## Homo sapiens RCVRN, Recoverin

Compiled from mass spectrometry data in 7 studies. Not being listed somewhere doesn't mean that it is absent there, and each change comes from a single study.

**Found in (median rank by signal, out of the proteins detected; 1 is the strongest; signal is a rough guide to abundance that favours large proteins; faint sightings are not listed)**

  neural retina: #20 of 810 (1 study)
  retina: #84 of 4100 (2 studies, 44 to 120)
  thoracic aorta: #3800 of 6800 (1 study)

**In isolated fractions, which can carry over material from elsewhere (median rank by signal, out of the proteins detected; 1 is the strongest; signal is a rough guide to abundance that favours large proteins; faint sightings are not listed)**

  retina, RIPA buffer extract: #17 of 4600 (1 study)
  retina, lysis buffer extract: #44 of 4400 (1 study)
  retina, extracellular vesicles: #160 of 1300 (1 study)
  hippocampus, lysis buffer extract: #490 of 4300 (1 study)
  hippocampus, RIPA buffer extract: #690 of 4200 (1 study)

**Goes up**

  hSYN1::dTomato-positive cells FACS-sorted from telencephalic organoids grown from human H9 dual reporter stem cells; day 120 vs day 40 in hSYN1::dTomato+ neurons: 11-fold (n=3)

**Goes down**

  human WERI-RB1 retinoblastoma cells; etoposide-resistant WERI-ETOR vs parental WERI-RB1: 13-fold (n=5)

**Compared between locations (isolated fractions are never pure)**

  Homo sapiens; hSYN1::dTomato+ neurons vs SOX2::EGFP+ progenitors at day 120: 6.5-fold higher (n=3)